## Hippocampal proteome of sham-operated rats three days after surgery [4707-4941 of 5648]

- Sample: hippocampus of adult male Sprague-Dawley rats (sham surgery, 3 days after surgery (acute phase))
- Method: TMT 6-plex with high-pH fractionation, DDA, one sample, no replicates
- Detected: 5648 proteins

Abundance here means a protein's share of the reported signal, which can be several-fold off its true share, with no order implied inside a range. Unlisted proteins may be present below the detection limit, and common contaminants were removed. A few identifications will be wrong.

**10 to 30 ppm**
{"symbol": "A0A0G2K2F4", "protein id": "A0A0G2K2F4", "protein name": ""}
{"symbol": "A0A0G2K660", "protein id": "A0A0G2K660", "protein name": ""}
{"symbol": "A0A0G2K9P4", "protein id": "A0A0G2K9P4", "protein name": ""}
{"symbol": "A0A0G2KA88", "protein id": "A0A0G2KA88", "protein name": ""}
{"symbol": "Aaas", "protein id": "D3ZNS8", "protein name": "Aladin"}
{"symbol": "Aagab", "protein id": "Q9R0Z7", "protein name": "Alpha- and gamma-adaptin-binding protein p34"}
{"symbol": "Abcd2", "protein id": "Q9QY44", "protein name": "ATP-binding cassette sub-family D member 2"}
{"symbol": "Abcg1", "protein id": "A0A0G2K987", "protein name": "ATP binding cassette subfamily G member 1"}
{"symbol": "Adhfe1", "protein id": "Q4QQW3", "protein name": "Hydroxyacid-oxoacid transhydrogenase, mitochondrial"}
{"symbol": "Akap17a", "protein id": "B2RYB9", "protein name": "LOC288526 protein"}
{"symbol": "Aldh1l2", "protein id": "D3ZTP0", "protein name": "10-formyltetrahydrofolate dehydrogenase"}
{"symbol": "Anapc4", "protein id": "D3ZUB7", "protein name": "Anaphase-promoting complex subunit 4"}
{"symbol": "Ankib1", "protein id": "A0A0G2JTL7", "protein name": "RBR-type E3 ubiquitin transferase"}
{"symbol": "Ap1ar", "protein id": "F1M9P0", "protein name": "Adaptor-related protein complex 1 associated regulatory protein"}
{"symbol": "Ap3m1", "protein id": "P53676", "protein name": "AP-3 complex subunit mu-1"}
{"symbol": "Apbb1ip", "protein id": "D3ZDZ1", "protein name": "Amyloid beta A4 precursor protein-binding family B member 1-interacting protein"}
{"symbol": "Arhgef17", "protein id": "A0A0G2JXT9", "protein name": "Rho guanine nucleotide exchange factor 17"}
{"symbol": "Arhgef4", "protein id": "D3ZKB4", "protein name": "Rho guanine nucleotide exchange factor 4"}
{"symbol": "Arid2", "protein id": "D3ZJU0", "protein name": "AT-rich interactive domain-containing protein 2"}
{"symbol": "Asb1", "protein id": "B5DF97", "protein name": "Ankyrin repeat and SOCS box protein 1"}
{"symbol": "Bcam", "protein id": "Q9ESS6", "protein name": "Basal cell adhesion molecule"}
{"symbol": "Bcl10", "protein id": "Q9QYN5", "protein name": "B-cell lymphoma/leukemia 10"}
{"symbol": "Bnip3", "protein id": "Q9ET45", "protein name": "BCL2 interacting protein 3"}
{"symbol": "Bspry", "protein id": "Q6P6S3", "protein name": "B box and SPRY domain-containing protein"}
{"symbol": "C1qa", "protein id": "P31720", "protein name": "Complement C1q subcomponent subunit A"}
{"symbol": "C2h1orf52", "protein id": "D4A6E8", "protein name": "Similar to human chromosome 1 open reading frame 52"}
{"symbol": "C4", "protein id": "P08649", "protein name": "Complement C4"}
{"symbol": "Cand2", "protein id": "Q9R0L4", "protein name": "Cullin-associated NEDD8-dissociated protein 2"}
{"symbol": "Capn1", "protein id": "P97571", "protein name": "Calpain-1 catalytic subunit"}
{"symbol": "Cck", "protein id": "P01355", "protein name": "Cholecystokinin"}
{"symbol": "Cdc34", "protein id": "D4A453", "protein name": "Cell division cycle 34, ubiqiutin conjugating enzyme"}
{"symbol": "Cdc42ep2", "protein id": "Q5PQP4", "protein name": "Cdc42 effector protein 2"}
{"symbol": "Cdh6", "protein id": "P55280", "protein name": "Cadherin-6"}
{"symbol": "Cept1", "protein id": "Q6AXM5", "protein name": "Choline/ethanolaminephosphotransferase 1"}
{"symbol": "Champ1", "protein id": "B5DEG7", "protein name": ""}
{"symbol": "Cic", "protein id": "D4A853", "protein name": "Protein capicua homolog"}
{"symbol": "Cldn12", "protein id": "D4A8Y0", "protein name": "Claudin"}
{"symbol": "Cntn3", "protein id": "Q62682", "protein name": "Contactin-3"}
{"symbol": "Cntn4", "protein id": "Q62845", "protein name": "Contactin-4"}
{"symbol": "Cobll1", "protein id": "F1M124", "protein name": "Cordon-bleu WH2 repeat protein-like 1"}
{"symbol": "Commd5", "protein id": "Q9ERR2", "protein name": "COMM domain-containing protein 5"}
{"symbol": "Commd8", "protein id": "B0K015", "protein name": "COMM domain containing 8"}
{"symbol": "Coq6", "protein id": "Q68FU7", "protein name": "Ubiquinone biosynthesis monooxygenase COQ6, mitochondrial"}
{"symbol": "Coq8a", "protein id": "Q5BJQ0", "protein name": "Atypical kinase COQ8A, mitochondrial"}
{"symbol": "Creld2", "protein id": "Q4G063", "protein name": "Protein disulfide isomerase Creld2"}
{"symbol": "Crnkl1", "protein id": "P63155", "protein name": "Crooked neck-like protein 1"}
{"symbol": "Csmd2", "protein id": "A0A0G2K6F2", "protein name": "CUB and Sushi multiple domains 2"}
{"symbol": "Custos", "protein id": "Q5I034", "protein name": "Protein CUSTOS"}
{"symbol": "Cyb5b", "protein id": "P04166", "protein name": "Cytochrome b5 type B"}
{"symbol": "Cyp2d4", "protein id": "Q64680", "protein name": "Cytochrome P450 2D4"}
{"symbol": "Dab1", "protein id": "Q8CJH2", "protein name": "Disabled homolog 1"}
{"symbol": "Dab2", "protein id": "O88797", "protein name": "Disabled homolog 2"}
{"symbol": "Daglb", "protein id": "P0C1S9", "protein name": "Diacylglycerol lipase-beta"}
{"symbol": "Dcun1d2", "protein id": "D4AD48", "protein name": "DCN1-like protein"}
{"symbol": "Ddn", "protein id": "P50617", "protein name": "Dendrin"}
{"symbol": "Dgki", "protein id": "F1MAB7", "protein name": "Diacylglycerol kinase iota"}
{"symbol": "Dnajb5", "protein id": "D3ZB76", "protein name": "Heat shock cognate 40"}
{"symbol": "Dner", "protein id": "Q5U215", "protein name": "Delta and Notch-like epidermal growth factor-related receptor"}
{"symbol": "Dpf2", "protein id": "G3V8U3", "protein name": "Double PHD fingers 2"}
{"symbol": "Dpp8", "protein id": "D3ZHQ1", "protein name": ""}
{"symbol": "Dstyk", "protein id": "Q6XUX2", "protein name": "Dual serine/threonine and tyrosine protein kinase"}
{"symbol": "Dut", "protein id": "P70583", "protein name": "Deoxyuridine 5'-triphosphate nucleotidohydrolase"}
{"symbol": "Dyrk1a", "protein id": "Q63470", "protein name": "Dual specificity tyrosine-phosphorylation-regulated kinase 1A"}
{"symbol": "Ears2", "protein id": "M0RAI4", "protein name": "Nondiscriminating glutamyl-tRNA synthetase EARS2, mitochondrial"}
{"symbol": "Efnb2", "protein id": "B2B9A9", "protein name": ""}
{"symbol": "Ehd2", "protein id": "Q4V8H8", "protein name": "EH domain-containing protein 2"}
{"symbol": "Eif1b", "protein id": "B5DFN1", "protein name": "Eukaryotic translation initiation factor 1B"}
{"symbol": "Elac2", "protein id": "Q8CGS5", "protein name": "Zinc phosphodiesterase ELAC protein 2"}
{"symbol": "Elmod2", "protein id": "M0RC60", "protein name": "ELMO domain containing 2"}
{"symbol": "Eloa", "protein id": "Q63187", "protein name": "Elongin-A"}
{"symbol": "Epb41l4a", "protein id": "A0A0G2JW20", "protein name": "Band 4.1-like protein 4A"}
{"symbol": "Etnk1", "protein id": "D3ZXB8", "protein name": "ethanolamine kinase"}
{"symbol": "Fam13c", "protein id": "F1LUC1", "protein name": "Family with sequence similarity 13, member C"}
{"symbol": "Fam98c", "protein id": "F1LQ27", "protein name": "Family with sequence similarity 98, member C"}
{"symbol": "Fbxo22", "protein id": "Q32Q88", "protein name": "F-box protein 22"}
{"symbol": "Fem1a", "protein id": "Q4V890", "protein name": "Protein fem-1 homolog A"}
{"symbol": "Fibcd1", "protein id": "D4ADA1", "protein name": "Fibrinogen C domain containing 1"}
{"symbol": "Foxo1", "protein id": "G3V7R4", "protein name": "Forkhead box protein O1"}
{"symbol": "Gab2", "protein id": "Q9EQH1", "protein name": "GRB2-associated-binding protein 2"}
{"symbol": "Gca", "protein id": "D3ZYI0", "protein name": "Grancalcin"}
{"symbol": "Ggps1", "protein id": "Q6F596", "protein name": "Geranylgeranyl pyrophosphate synthase"}
{"symbol": "Gna12", "protein id": "Q63210", "protein name": "Guanine nucleotide-binding protein subunit alpha-12"}
{"symbol": "Gng4", "protein id": "O35357", "protein name": "Guanine nucleotide-binding protein subunit gamma"}
{"symbol": "Gnl3", "protein id": "Q811S9", "protein name": "Guanine nucleotide-binding protein-like 3"}
{"symbol": "Gpt2", "protein id": "A0A0G2JV84", "protein name": "alanine transaminase"}
{"symbol": "Hecw1", "protein id": "F1M4Q8", "protein name": "HECT-type E3 ubiquitin transferase"}
{"symbol": "Hm13", "protein id": "D3ZP98", "protein name": "MCTS family member 2"}
{"symbol": "Hsbp1", "protein id": "Q8K3X8", "protein name": "Heat shock factor-binding protein 1"}
{"symbol": "Ift74", "protein id": "Q5XIR2", "protein name": "Intraflagellar transport 74"}
{"symbol": "Igdcc4", "protein id": "F7EL93", "protein name": "Immunoglobulin superfamily DCC subclass member 4"}
{"symbol": "Il1rapl1", "protein id": "P59824", "protein name": "Interleukin-1 receptor accessory protein-like 1"}
{"symbol": "Irak1", "protein id": "B2RYH5", "protein name": "Interleukin-1 receptor-associated kinase 1"}
{"symbol": "Itga1", "protein id": "P18614", "protein name": "Integrin alpha-1"}
{"symbol": "Ivns1abp", "protein id": "A0A0G2QC03", "protein name": "Influenza virus NS1A binding protein"}
{"symbol": "Kbtbd2", "protein id": "D3ZVS6", "protein name": "Kelch repeat and BTB domain containing 2"}
{"symbol": "Kcnc3", "protein id": "Q01956", "protein name": "Voltage-gated potassium channel KCNC3"}
{"symbol": "Kcnip4", "protein id": "Q99MG9", "protein name": "Kv channel-interacting protein 4"}
{"symbol": "Khk", "protein id": "Q02974", "protein name": "Ketohexokinase"}
{"symbol": "Klhl9", "protein id": "B5DEL5", "protein name": "Kelch-like 9 (Drosophila)"}
{"symbol": "Lamp2", "protein id": "P17046", "protein name": "Lysosome-associated membrane glycoprotein 2"}
{"symbol": "Lgi2", "protein id": "B5DF14", "protein name": "Leucine-rich repeat LGI family, member 2"}
{"symbol": "Lmcd1", "protein id": "Q6AYF2", "protein name": "LIM and cysteine-rich domains protein 1"}
{"symbol": "Lmtk2", "protein id": "D3ZBH5", "protein name": "Serine/threonine-protein kinase LMTK2"}
{"symbol": "Lrp8", "protein id": "D3ZE75", "protein name": "LDL receptor related protein 8"}
{"symbol": "Lrrtm2", "protein id": "D4A7P2", "protein name": "Leucine-rich repeat transmembrane neuronal protein 2"}
{"symbol": "Lsp1", "protein id": "Q4QQV6", "protein name": "Lymphocyte specific 1, isoform CRA_a"}
{"symbol": "M0RBS7", "protein id": "M0RBS7", "protein name": ""}
{"symbol": "Mapk8ip1", "protein id": "Q9R237", "protein name": "C-Jun-amino-terminal kinase-interacting protein 1"}
{"symbol": "Marchf5", "protein id": "B0BNF6", "protein name": "E3 ubiquitin-protein ligase MARCHF5"}
{"symbol": "Megf8", "protein id": "Q9QYP0", "protein name": "Multiple epidermal growth factor-like domains protein 8"}
{"symbol": "Mest", "protein id": "Q6P5P5", "protein name": "Mesoderm-specific transcript homolog protein"}
{"symbol": "Mettl27", "protein id": "D4AED6", "protein name": "Methyltransferase like 27"}
{"symbol": "Mfn1", "protein id": "Q8R4Z9", "protein name": "Mitofusin-1"}
{"symbol": "Mfsd10", "protein id": "D3ZD83", "protein name": "Major facilitator superfamily domain containing 10"}
{"symbol": "Mib2", "protein id": "Q68LP1", "protein name": "E3 ubiquitin-protein ligase MIB2"}
{"symbol": "Minpp1", "protein id": "O35217", "protein name": "Multiple inositol polyphosphate phosphatase 1"}
{"symbol": "Mmaa", "protein id": "D3ZNY3", "protein name": "Metabolism of cobalamin associated A"}
{"symbol": "Mre11", "protein id": "Q9JIM0", "protein name": "Double-strand break repair protein MRE11"}
{"symbol": "Mrpl12", "protein id": "D3ZXF9", "protein name": "Large ribosomal subunit protein bL12m"}
{"symbol": "Mrpl15", "protein id": "A0A0G2K9B4", "protein name": "Mitochondrial ribosomal protein L15"}
{"symbol": "Mrpl4", "protein id": "D4A131", "protein name": "Large ribosomal subunit protein uL4m"}
{"symbol": "Msrb2", "protein id": "Q4FZX5", "protein name": "Methionine-R-sulfoxide reductase B2, mitochondrial"}
{"symbol": "Mtpap", "protein id": "D3ZPN5", "protein name": "Mitochondrial poly(A) polymerase"}
{"symbol": "Myof", "protein id": "D4ACN7", "protein name": "Myoferlin"}
{"symbol": "Nat10", "protein id": "D4AEB4", "protein name": "RNA cytidine acetyltransferase"}
{"symbol": "Nav3", "protein id": "A0A0G2JZB7", "protein name": "Neuron navigator 3"}
{"symbol": "Ncbp2", "protein id": "B1WC40", "protein name": "Nuclear cap-binding protein subunit 2"}
{"symbol": "Ndor1", "protein id": "D4ABT4", "protein name": "NADPH-dependent diflavin oxidoreductase 1"}
{"symbol": "Ngb", "protein id": "Q99JA8", "protein name": "Neuroglobin"}
{"symbol": "Nkap", "protein id": "Q4V7C9", "protein name": "NF-kappa-B-activating protein"}
{"symbol": "Notch2", "protein id": "Q9QW30", "protein name": "Neurogenic locus notch homolog protein 2"}
{"symbol": "Nr2f2", "protein id": "O09018", "protein name": "COUP transcription factor 2"}
{"symbol": "Nudt4", "protein id": "Q99MY2", "protein name": "Diphosphoinositol polyphosphate phosphohydrolase 2"}
{"symbol": "Nyap1", "protein id": "D3ZDP7", "protein name": "Neuronal tyrosine-phosphorylated phosphoinositide-3-kinase adaptor 1"}
{"symbol": "Olfm2", "protein id": "Q568Y7", "protein name": "Noelin-2"}
{"symbol": "Optn", "protein id": "Q8R5M4", "protein name": "Optineurin"}
{"symbol": "ORF1", "protein id": "Q63303", "protein name": "Carboxylic ester hydrolase"}
{"symbol": "P4htm", "protein id": "D3ZJG3", "protein name": "Transmembrane prolyl 4-hydroxylase"}
{"symbol": "Pald1", "protein id": "D3ZCT5", "protein name": "Paladin"}
{"symbol": "Parp3", "protein id": "Q5U2U3", "protein name": ""}
{"symbol": "Pcbp3", "protein id": "Q6AY48", "protein name": "Poly(RC) binding protein 3"}
{"symbol": "Pcbp4", "protein id": "D3ZCS3", "protein name": ""}
{"symbol": "Pdcl", "protein id": "Q63737", "protein name": "Phosducin-like protein"}
{"symbol": "Pde12", "protein id": "Q6AXQ5", "protein name": "2',5'-phosphodiesterase 12"}
{"symbol": "Phf6", "protein id": "D3ZQV8", "protein name": "PHD finger protein 6"}
{"symbol": "Pianp", "protein id": "Q5U2P6", "protein name": "PILR alpha-associated neural protein"}
{"symbol": "Pigu", "protein id": "Q8CHJ1", "protein name": "GPI-anchor transamidase component PIGU"}
{"symbol": "Pip5k1b", "protein id": "Q5CZZ9", "protein name": "Phosphatidylinositol 4-phosphate 5-kinase type-1 beta"}
{"symbol": "Plrg1", "protein id": "Q9WUC8", "protein name": "Pleiotropic regulator 1"}
{"symbol": "Pltp", "protein id": "E9PSP1", "protein name": "Phospholipid transfer protein"}
{"symbol": "Polr2e", "protein id": "B0BNE2", "protein name": "DNA-directed RNA polymerases I, II, and III subunit RPABC1"}
{"symbol": "Pom121", "protein id": "P52591", "protein name": "Nuclear envelope pore membrane protein POM 121"}
{"symbol": "Prkacb", "protein id": "P68182", "protein name": "cAMP-dependent protein kinase catalytic subunit beta"}
{"symbol": "Prkg2", "protein id": "Q64595", "protein name": "cGMP-dependent protein kinase 2"}
{"symbol": "Prpf38a", "protein id": "D3ZGL5", "protein name": "Pre-mRNA-splicing factor 38B"}
{"symbol": "Prr7", "protein id": "P0C6T3", "protein name": "Proline-rich protein 7"}
{"symbol": "Psen1", "protein id": "P97887", "protein name": "Presenilin-1"}
{"symbol": "Psmb10", "protein id": "Q4KM35", "protein name": "Proteasome subunit beta type-10"}
{"symbol": "Psme3", "protein id": "Q7TP38", "protein name": ""}
{"symbol": "Q4G008", "protein id": "Q4G008", "protein name": "Uncharacterized protein KIAA0930 homolog"}
{"symbol": "R3hdm2", "protein id": "G3V9G7", "protein name": "R3H domain containing 2"}
{"symbol": "Rab33b", "protein id": "F1LW77", "protein name": "small monomeric GTPase"}
{"symbol": "Rasa2", "protein id": "Q63713", "protein name": "Ras GTPase-activating protein 2"}
{"symbol": "Rbm5", "protein id": "B2GV05", "protein name": "RNA-binding protein 5"}
{"symbol": "Recql", "protein id": "Q6AYJ1", "protein name": "ATP-dependent DNA helicase Q1"}
{"symbol": "Rer1", "protein id": "Q498C8", "protein name": "Protein RER1"}
{"symbol": "Rfk", "protein id": "Q6AYA7", "protein name": ""}
{"symbol": "RGD1560784", "protein id": "D3ZL45", "protein name": ""}
{"symbol": "Rgs12", "protein id": "O08774", "protein name": "Regulator of G-protein signaling 12"}
{"symbol": "Rictor", "protein id": "F1M4J0", "protein name": "RPTOR independent companion of MTOR, complex 2"}
{"symbol": "Rig1", "protein id": "D4ADT5", "protein name": "RNA helicase"}
{"symbol": "Ripk2", "protein id": "G3V783", "protein name": "Receptor-interacting serine/threonine-protein kinase 2"}
{"symbol": "Rnf115", "protein id": "D3ZB96", "protein name": "Ring finger protein 115"}
{"symbol": "Rngtt", "protein id": "B5DFA8", "protein name": "mRNA-capping enzyme"}
{"symbol": "Rps6kc1", "protein id": "D3Z991", "protein name": "non-specific serine/threonine protein kinase"}
{"symbol": "S1pr5", "protein id": "Q9JKM5", "protein name": "Sphingosine 1-phosphate receptor 5"}
{"symbol": "Sardh", "protein id": "Q64380", "protein name": "Sarcosine dehydrogenase, mitochondrial"}
{"symbol": "Scaf4", "protein id": "Q63627", "protein name": "SR-related and CTD-associated factor 4"}
{"symbol": "Scn1b", "protein id": "Q00954", "protein name": "Sodium channel regulatory subunit beta-1"}
{"symbol": "Sdcbp", "protein id": "Q9JI92", "protein name": "Syntenin-1"}
{"symbol": "Sec14l1", "protein id": "D3ZKG3", "protein name": "SEC14-like lipid binding 1"}
{"symbol": "Sema6d", "protein id": "D3ZDA2", "protein name": "Semaphorin-6D"}
{"symbol": "Serpina3n", "protein id": "P09006", "protein name": "Serine protease inhibitor A3N"}
{"symbol": "Setdb1", "protein id": "D4A081", "protein name": "Histone-lysine N-methyltransferase SETDB1"}
{"symbol": "Slc20a2", "protein id": "Q63488", "protein name": "Sodium-dependent phosphate transporter 2"}
{"symbol": "Slc22a17", "protein id": "Q9P290", "protein name": "Solute carrier family 22 member 17"}
{"symbol": "Slc37a4", "protein id": "Q9Z296", "protein name": "Putative glycogen storage disease type 1b protein"}
{"symbol": "Slc6a15", "protein id": "Q08469", "protein name": "Sodium-dependent neutral amino acid transporter B(0)AT2"}
{"symbol": "Snx13", "protein id": "D3ZCH3", "protein name": "Sorting nexin 13"}
{"symbol": "Snx9", "protein id": "B0BNM3", "protein name": "Sorting nexin"}
{"symbol": "Soat1", "protein id": "O70536", "protein name": "Sterol O-acyltransferase 1"}
{"symbol": "Son", "protein id": "E9PTE1", "protein name": "SON DNA and RNA binding protein"}
{"symbol": "Sphk2", "protein id": "Q6AYB2", "protein name": ""}
{"symbol": "Srp19", "protein id": "B2RZ66", "protein name": "Signal recognition particle 19 kDa protein"}
{"symbol": "Srpk1", "protein id": "Q4KLN3", "protein name": "SRSF protein kinase 1"}
{"symbol": "Ssh3", "protein id": "Q5XIS1", "protein name": "Protein phosphatase Slingshot homolog 3"}
{"symbol": "Ssr3", "protein id": "Q08013", "protein name": "Translocon-associated protein subunit gamma"}
{"symbol": "Stk3", "protein id": "O54748", "protein name": "Serine/threonine-protein kinase 3"}
{"symbol": "Sulf2", "protein id": "Q32KJ3", "protein name": "Extracellular sulfatase"}
{"symbol": "Sun2", "protein id": "D3ZTT7", "protein name": "Sad1 and UNC84 domain containing 2"}
{"symbol": "Supt5h", "protein id": "E9PTB2", "protein name": "Transcription elongation factor SPT5"}
{"symbol": "Syt11", "protein id": "O08835", "protein name": "Synaptotagmin-11"}
{"symbol": "Tbc1d22b", "protein id": "A0A0G2JWM9", "protein name": "TBC1 domain family, member 22B"}
{"symbol": "Tbc1d23", "protein id": "D4AAH9", "protein name": "TBC1 domain family member 23"}
{"symbol": "Tfeb", "protein id": "F7F5J1", "protein name": "Transcription factor EB"}
{"symbol": "Them4", "protein id": "Q566R0", "protein name": "Acyl-coenzyme A thioesterase THEM4"}
{"symbol": "Thoc1", "protein id": "Q6TUH4", "protein name": "THO complex subunit 1"}
{"symbol": "Thoc2", "protein id": "F1M0V4", "protein name": "THO complex subunit 2"}
{"symbol": "Timm10b", "protein id": "Q9R1B1", "protein name": "Mitochondrial import inner membrane translocase subunit Tim10 B"}
{"symbol": "Tm2d2", "protein id": "Q566R2", "protein name": "TM2 domain-containing protein 2"}
{"symbol": "Tm9sf2", "protein id": "Q66HG5", "protein name": "Transmembrane 9 superfamily member 2"}
{"symbol": "Tmem163", "protein id": "A9CMA6", "protein name": "Transmembrane protein 163"}
{"symbol": "Tmem205", "protein id": "D3ZJZ0", "protein name": "Transmembrane protein 205"}
{"symbol": "Tomm22", "protein id": "Q75Q41", "protein name": "Mitochondrial import receptor subunit TOM22 homolog"}
{"symbol": "Tpgs1", "protein id": "D4A463", "protein name": "Tubulin polyglutamylase complex subunit 1"}
{"symbol": "Traf7", "protein id": "B1WBW7", "protein name": "E3 ubiquitin-protein ligase TRAF7"}
{"symbol": "Trafd1", "protein id": "Q99MM4", "protein name": "TRAF-type zinc finger domain-containing protein 1"}
{"symbol": "Trmt10c", "protein id": "Q5U2R4", "protein name": "tRNA methyltransferase 10 homolog C"}
{"symbol": "Ttc3", "protein id": "D3ZSP7", "protein name": "E3 ubiquitin-protein ligase TTC3"}
{"symbol": "Ttc9b", "protein id": "D3ZTK0", "protein name": "Tetratricopeptide repeat domain 9B"}
{"symbol": "Ubac2", "protein id": "Q3KR85", "protein name": "Ubiquitin-associated domain-containing protein 2"}
{"symbol": "Uck1", "protein id": "B5DF24", "protein name": "Uridine-cytidine kinase"}
{"symbol": "Unc79", "protein id": "D3ZSV8", "protein name": "Unc-79 homolog, NALCN channel complex subunit"}
{"symbol": "Vps37c", "protein id": "B5DFF4", "protein name": "VPS37C subunit of ESCRT-I"}
{"symbol": "Vwf", "protein id": "F1M957", "protein name": "von Willebrand factor"}
{"symbol": "Wdr19", "protein id": "F1LV01", "protein name": "WD repeat-containing protein 19"}
{"symbol": "Wdr20", "protein id": "D3ZVJ9", "protein name": "WD repeat-containing protein 20"}
{"symbol": "Wdr35", "protein id": "A6N6J5", "protein name": "WD repeat-containing protein 35"}
{"symbol": "Wdr41", "protein id": "B2RYI7", "protein name": "WD repeat-containing protein 41"}
{"symbol": "Wls", "protein id": "Q6P689", "protein name": "Protein wntless homolog"}
{"symbol": "Xrcc5", "protein id": "Q6P7P8", "protein name": "X-ray repair cross-complementing protein 5"}
{"symbol": "Zc3h13", "protein id": "E9PSN4", "protein name": "Zinc finger CCCH type containing 13"}
{"symbol": "Zdhhc17", "protein id": "E9PTT0", "protein name": "Palmitoyltransferase ZDHHC17"}
{"symbol": "Zmiz1", "protein id": "D4AE97", "protein name": "Zinc finger, MIZ-type containing 1"}
{"symbol": "Znf365", "protein id": "Q5PQS2", "protein name": "Protein ZNF365"}